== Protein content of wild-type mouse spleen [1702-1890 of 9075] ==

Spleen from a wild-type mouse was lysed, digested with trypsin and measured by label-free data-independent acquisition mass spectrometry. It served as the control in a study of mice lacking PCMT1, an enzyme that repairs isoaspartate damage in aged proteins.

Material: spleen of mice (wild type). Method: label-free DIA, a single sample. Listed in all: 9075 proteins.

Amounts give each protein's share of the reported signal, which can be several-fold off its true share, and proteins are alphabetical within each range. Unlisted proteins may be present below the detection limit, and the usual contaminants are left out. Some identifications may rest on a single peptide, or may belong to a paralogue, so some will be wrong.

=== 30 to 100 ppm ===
- Acss1 (Acetyl-coenzyme A synthetase 2-like, mitochondrial) [Q99NB1]
- Acta1 (Actin, alpha skeletal muscle) [P68134]
- Actr1a (Alpha-centractin) [P61164]
- Adrm1 (Proteasomal ubiquitin receptor ADRM1) [Q9JKV1]
- Agfg1 (Arf-GAP domain and FG repeat-containing protein 1) [Q8K2K6]
- Ago3 (Protein argonaute-3) [Q8CJF9]
- Aimp2 (Aminoacyl tRNA synthase complex-interacting multifunctional protein 2) [Q8R010]
- Akna (Microtubule organization protein AKNA) [Q80VW7]
- Ankle2 (Ankyrin repeat and LEM domain-containing protein 2) [Q6P1H6]
- Apoh (Beta-2-glycoprotein 1) [Q01339]
- Armc1 (Armadillo repeat-containing protein 1) [Q9D7A8]
- Asph (Aspartyl/asparaginyl beta-hydroxylase) [Q8BSY0]
- Atl3 (Atlastin-3) [Q91YH5]
- Atp1b2 (Sodium/potassium-transporting ATPase subunit beta-2) [P14231]
- Bax (Apoptosis regulator BAX) [Q07813]
- Bcas2 (Pre-mRNA-splicing factor SPF27) [Q9D287]
- C11orf54 (Ester hydrolase C11orf54 homolog) [Q91V76]
- Camp (Cathelicidin antimicrobial peptide) [P51437]
- Carmil2 (Capping protein, Arp2/3 and myosin-I linker protein 2) [Q3V3V9]
- Casp8 (Caspase-8) [O89110]
- Cbx5 (Chromobox protein homolog 5) [Q61686]
- Ccar1 (Cell division cycle and apoptosis regulator protein 1) [Q8CH18]
- Cd34 (Hematopoietic progenitor cell antigen CD34) [Q64314]
- Cd63 (CD63 antigen) [P41731]
- Cd68 (Macrosialin) [P31996]
- Celf2 (CUGBP Elav-like family member 2) [Q9Z0H4]
- Cggbp1 (CGG triplet repeat-binding protein 1) [Q8BHG9]
- Ckm (Creatine kinase M-type) [P07310]
- Clpx (ATP-dependent clpX-like chaperone, mitochondrial) [Q9JHS4]
- Cluh (Clustered mitochondria protein homolog) [Q5SW19]
- Col14a1 (Collagen alpha-1(XIV) chain) [Q80X19]
- Cops8 (COP9 signalosome complex subunit 8) [Q8VBV7]
- Coro7 (Coronin-7) [Q9D2V7]
- Cps1 (Carbamoyl-phosphate synthase [ammonia], mitochondrial) [Q8C196]
- Creb1 (Cyclic AMP-responsive element-binding protein 1) [Q01147]
- Crnkl1 (Crooked neck-like protein 1) [P63154]
- Cstf1 (Cleavage stimulation factor subunit 1) [Q99LC2]
- Ctnna1 (Catenin alpha-1) [P26231]
- Ctsa (Lysosomal protective protein) [P16675]
- Cul1 (Cullin-1) [Q9WTX6]
- Cul4b (Cullin-4B) [A2A432]
- Cyfip1 (Cytoplasmic FMR1-interacting protein 1) [Q7TMB8]
- Dapk3 (Death-associated protein kinase 3) [O54784]
- Dcaf8 (DDB1- and CUL4-associated factor 8) [Q8N7N5]
- Dcun1d1 (DCN1-like protein 1) [Q9QZ73]
- Ddi2 (Protein DDI1 homolog 2) [A2ADY9]
- Diaph1 (Protein diaphanous homolog 1) [O08808]
- Dmtn (Dematin) [Q9WV69]
- Dnaja3 (DnaJ homolog subfamily A member 3, mitochondrial) [Q99M87]
- Ear2 (Eosinophil cationic protein 2) [P97425]
- Edc3 (Enhancer of mRNA-decapping protein 3) [Q8K2D3]
- Eef1e1 (Eukaryotic translation elongation factor 1 epsilon-1) [Q9D1M4]
- Eif2b4 (Translation initiation factor eIF2B subunit delta) [Q61749]
- Eif4enif1 (Eukaryotic translation initiation factor 4E transporter) [Q9EST3]
- Elp1 (Elongator complex protein 1) [Q7TT37]
- Emc8 (ER membrane protein complex subunit 8) [O70378]
- Eny2 (Transcription and mRNA export factor ENY2) [Q9JIX0]
- Epb41l2 (Band 4.1-like protein 2) [O70318]
- Eps15l1 (Epidermal growth factor receptor substrate 15-like 1) [Q60902]
- Epx (Eosinophil peroxidase) [P49290]
- Ermap (Erythroid membrane-associated protein) [Q9JLN5]
- Ero1b (ERO1-like protein beta) [Q8R2E9]
- Etfdh (Electron transfer flavoprotein-ubiquinone oxidoreductase, mitochondrial) [Q921G7]
- Exoc4 (Exocyst complex component 4) [O35382]
- Fam76b (Protein FAM76B) [Q80XP8]
- Fbxl22 (F-box and leucine-rich protein 22) [Q8C7B6]
- Flii (Protein flightless-1 homolog) [Q9JJ28]
- Fmnl1 (Formin-like protein 1) [Q9JL26]
- Fn1 (Fibronectin) [P11276]
- Fxr1 (RNA-binding protein FXR1) [Q61584]
- G6pdx (Glucose-6-phosphate 1-dehydrogenase X) [Q00612]
- Gdi1 (Rab GDP dissociation inhibitor alpha) [P50396]
- Gfus (GDP-L-fucose synthase) [P23591]
- Gnas (Guanine nucleotide-binding protein G(s) subunit alpha isoforms XLas) [Q6R0H7]
- Gnl3 (Guanine nucleotide-binding protein-like 3) [Q8CI11]
- Gp1bb (Platelet glycoprotein Ib beta chain) [P56400]
- Gtf2i (General transcription factor II-I) [Q9ESZ8]
- Gtpbp4 (GTP-binding protein 4) [Q99ME9]
- Hbb-bh1 (Hemoglobin subunit beta-H1) [P04444]
- Hdac2 (Histone deacetylase 2) [P70288]
- Hk2 (Hexokinase-2) [O08528]
- Hmox2 (Heme oxygenase 2) [O70252]
- Iars2 (Isoleucine--tRNA ligase, mitochondrial) [Q8BIJ6]
- Igbp1 (Immunoglobulin-binding protein 1) [Q61249]
- Ints11 (Integrator complex subunit 11) [Q9CWS4]
- Ints6 (Integrator complex subunit 6) [Q6PCM2]
- Isoc1 (Isochorismatase domain-containing protein 1) [Q91V64]
- Kdm1a (Lysine-specific histone demethylase 1A) [Q6ZQ88]
- Kif5b (Kinesin-1 heavy chain) [Q61768]
- Larp7 (La-related protein 7) [Q05CL8]
- Lrrc14 (Leucine-rich repeat-containing protein 14) [Q8VC16]
- Lrrc47 (Leucine-rich repeat-containing protein 47) [Q505F5]
- Luc7l2 (Putative RNA-binding protein Luc7-like 2) [Q7TNC4]
- Magoh (Protein mago nashi homolog) [P61327]
- Map1s (Microtubule-associated protein 1S) [Q8C052]
- Me2 (NAD-dependent malic enzyme, mitochondrial) [Q99KE1]
- Mlkl (Mixed lineage kinase domain-like protein) [Q9D2Y4]
- Mtap (S-methyl-5'-thioadenosine phosphorylase) [Q9CQ65]
- Myo1e (Unconventional myosin-Ie) [E9Q634]
- Naga (Alpha-N-acetylgalactosaminidase) [Q9QWR8]
- Naxe (NAD(P)H-hydrate epimerase) [Q8K4Z3]
- Ndufb3 (NADH dehydrogenase [ubiquinone] 1 beta subcomplex subunit 3) [Q9CQZ6]
- Ndufs8 (NADH dehydrogenase [ubiquinone] iron-sulfur protein 8, mitochondrial) [Q8K3J1]
- Nenf (Neudesin) [Q9CQ45]
- Npepl1 (Probable aminopeptidase NPEPL1) [Q6NSR8]
- Nt5c (5'(3')-deoxyribonucleotidase, cytosolic type) [Q9JM14]
- Nup214 (Nuclear pore complex protein Nup214) [Q80U93]
- Nup88 (Nuclear pore complex protein Nup88) [Q8CEC0]
- Osbp (Oxysterol-binding protein 1) [Q3B7Z2]
- Oxct1 (Succinyl-CoA:3-ketoacid coenzyme A transferase 1, mitochondrial) [Q9D0K2]
- Pbrm1 (Protein polybromo-1) [Q8BSQ9]
- Plek (Pleckstrin) [Q9JHK5]
- Pmm2 (Phosphomannomutase 2) [Q9Z2M7]
- Polr2e (DNA-directed RNA polymerases I, II, and III subunit RPABC1) [Q80UW8]
- Ppil1 (Peptidyl-prolyl cis-trans isomerase-like 1) [Q9D0W5]
- Ppp5c (Serine/threonine-protein phosphatase 5) [Q60676]
- Ppp6r1 (Serine/threonine-protein phosphatase 6 regulatory subunit 1) [Q7TSI3]
- Prorsd1 (Prolyl-tRNA synthetase associated domain-containing protein 1) [Q9D820]
- Prpf31 (U4/U6 small nuclear ribonucleoprotein Prp31) [Q8CCF0]
- Prpf40a (Pre-mRNA-processing factor 40 homolog A) [Q9R1C7]
- Prrc1 (Protein PRRC1) [Q3UPH1]
- Pycr2 (Pyrroline-5-carboxylate reductase 2) [Q922Q4]
- Pym1 (Partner of Y14 and mago) [Q8CHP5]
- Rab5b (Ras-related protein Rab-5B) [P61021]
- Rab6a (Ras-related protein Rab-6A) [P35279]
- Ranbp3 (Ran-binding protein 3) [Q9CT10]
- Rbm38 (RNA-binding protein 38) [Q62176]
- Rp2 (Protein XRP2) [Q9EPK2]
- Rps23 (Small ribosomal subunit protein uS12) [P62267]
- Sacm1l (Phosphatidylinositol-3-phosphatase SAC1) [Q9EP69]
- Safb2 (Scaffold attachment factor B2) [Q80YR5]
- Scfd1 (Sec1 family domain-containing protein 1) [Q8BRF7]
- Sec11c (Signal peptidase complex catalytic subunit SEC11C) [Q9D8V7]
- Sec61a1 (Protein transport protein Sec61 subunit alpha isoform 1) [P61620]
- Selenof (Selenoprotein F) [Q9ERR7]
- Septin6 (Septin-6) [Q9R1T4]
- Sf3a2 (Splicing factor 3A subunit 2) [Q62203]
- Sfr1 (Swi5-dependent recombination DNA repair protein 1 homolog) [Q8BP27]
- Ska3 (SKA complex subunit 3) [Q8C263]
- Slc12a2 (Solute carrier family 12 member 2) [P55012]
- Slc7a5 (Large neutral amino acids transporter small subunit 1) [Q9Z127]
- Smarcc2 (SWI/SNF complex subunit SMARCC2) [Q6PDG5]
- Smarcd3 (SWI/SNF-related matrix-associated actin-dependent regulator of chromatin subfamily D member 3) [Q6P9Z1]
- Sms (Spermine synthase) [P97355]
- Spc24 (Kinetochore protein Spc24) [Q9D083]
- Srpra (Signal recognition particle receptor subunit alpha) [Q9DBG7]
- Srprb (Signal recognition particle receptor subunit beta) [P47758]
- Srsf9 (Serine/arginine-rich splicing factor 9) [Q9D0B0]
- Sun2 (SUN domain-containing protein 2) [Q8BJS4]
- Swap70 (Switch-associated protein 70) [Q6A028]
- Syk (Tyrosine-protein kinase SYK) [P48025]
- Tagln (Transgelin) [P37804]
- Tbc1d15 (TBC1 domain family member 15) [Q9CXF4]
- Tdrd3 (Tudor domain-containing protein 3) [Q91W18]
- Thumpd1 (THUMP domain-containing protein 1) [Q99J36]
- Thumpd3 (tRNA (guanine(6)-N(2))-methyltransferase THUMP3) [P97770]
- Timm8a1 (Mitochondrial import inner membrane translocase subunit Tim8 A) [Q9WVA2]
- Tmem14c (Transmembrane protein 14C) [Q9CQN6]
- Tmem33 (Transmembrane protein 33) [Q9CR67]
- Tmem43 (Transmembrane protein 43) [Q9DBS1]
- Tmod1 (Tropomodulin-1) [P49813]
- Tnfaip8l2 (Tumor necrosis factor alpha-induced protein 8-like protein 2) [Q9D8Y7]
- Tpd52 (Tumor protein D52) [Q62393]
- Trim25 (E3 ubiquitin/ISG15 ligase TRIM25) [Q61510]
- Trnt1 (CCA tRNA nucleotidyltransferase 1, mitochondrial) [Q8K1J6]
- Tspan33 (Tetraspanin-33) [Q8R3S2]
- Twf1 (Twinfilin-1) [Q91YR1]
- Txndc17 (Thioredoxin domain-containing protein 17) [Q9CQM5]
- Ubr7 (Putative E3 ubiquitin-protein ligase UBR7) [Q8BU04]
- Uchl1 (Ubiquitin carboxyl-terminal hydrolase isozyme L1) [Q9R0P9]
- Ugp2 (UTP--glucose-1-phosphate uridylyltransferase) [Q91ZJ5]
- Uhrf1 (E3 ubiquitin-protein ligase UHRF1) [Q8VDF2]
- Uqcrc2 (Cytochrome b-c1 complex subunit 2, mitochondrial) [Q9DB77]
- Usp10 (Ubiquitin carboxyl-terminal hydrolase 10) [P52479]
- Usp24 (Ubiquitin carboxyl-terminal hydrolase 24) [B1AY13]
- Vamp5 (Vesicle-associated membrane protein 5) [Q9Z2P8]
- Vav1 (Proto-oncogene vav) [P27870]
- Vbp1 (Prefoldin subunit 3) [P61759]
- Vrk1 (Serine/threonine-protein kinase VRK1) [Q80X41]
- Vti1b (Vesicle transport through interaction with t-SNAREs homolog 1B) [O88384]
- Was (Actin nucleation-promoting factor WAS) [P70315]
- Xpo5 (Exportin-5) [Q924C1]
- Yes1 (Tyrosine-protein kinase Yes) [Q04736]
- Ykt6 (Synaptobrevin homolog YKT6) [Q9CQW1]
- Ythdf2 (YTH domain-containing family protein 2) [Q91YT7]
- Ythdf3 (YTH domain-containing family protein 3) [Q8BYK6]
- Ywhag (14-3-3 protein gamma) [P61982]
- Zbtb20 (Zinc finger and BTB domain-containing protein 20) [Q8K0L9]
- Zc3h15 (Zinc finger CCCH domain-containing protein 15) [Q3TIV5]